C4B63_2g729 (Structural maintenance of chromosomes protein), Trypanosoma cruzi

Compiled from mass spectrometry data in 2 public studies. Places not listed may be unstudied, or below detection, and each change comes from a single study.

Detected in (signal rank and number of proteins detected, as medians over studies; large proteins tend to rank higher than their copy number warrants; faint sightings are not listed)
• cultured cells | no. 1000 of 3200 (1 study)
• cultured cells (Trypanosoma cruzi with Rattus norvegicus) | no. 1300 of 3100 (1 study)

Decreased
• Trypanosoma cruzi Sylvio X10 metacyclic trypomastigotes purified from culture vs Trypanosoma cruzi Sylvio X10 epimastigotes from axenic culture; metacyclic trypomastigotes vs epimastigotes: 4.5x (n=4)
• Trypanosoma cruzi Sylvio X10 amastigotes purified from infected H9-C2 cardiomyocyte cultures vs Trypanosoma cruzi Sylvio X10 epimastigotes from axenic culture; amastigotes vs epimastigotes: 1.5x (n=4)
• Trypanosoma cruzi Sylvio X10 cell culture-derived trypomastigotes from infected H9-C2 cardiomyocyte cultures vs Trypanosoma cruzi Sylvio X10 epimastigotes from axenic culture; cell-derived trypomastigotes vs epimastigotes: 3.3x (n=4)

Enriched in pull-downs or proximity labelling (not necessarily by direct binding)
• tag pull-downs from Trypanosoma cruzi Dm28c epimastigotes expressing GFP-tagged proteins; eIF4E3-GFP pull-down vs GFP alone, nutritional stress: 2.1x (n=3)